**LOC100283140 14-3-3 domain-containing protein in Zea mays**

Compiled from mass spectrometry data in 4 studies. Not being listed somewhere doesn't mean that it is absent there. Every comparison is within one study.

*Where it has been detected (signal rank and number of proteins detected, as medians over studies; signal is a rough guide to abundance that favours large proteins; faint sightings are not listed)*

leaf; no. 880 of 1500 (1 study)
embryo; no. 1100 of 1700 (1 study)
root; no. 1900 of 5200 (1 study)

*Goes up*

leaves of drought-tolerant popcorn inbred line L71 (Zea mays var. everta) | water stress vs well-watered | quantified only in tolerant stressed (n=3)